Felis catus Iron-sulfur clusters transporter ABCB7, mitochondrial (ABCB7)

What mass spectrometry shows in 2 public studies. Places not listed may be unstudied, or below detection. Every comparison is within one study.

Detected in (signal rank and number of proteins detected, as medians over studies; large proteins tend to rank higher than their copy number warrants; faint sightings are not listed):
• renal cortex — no. 1000 of 2600 (1 study)
• oocytes — no. 1200 of 3200 (1 study)
• renal medulla — no. 1400 of 2400 (1 study)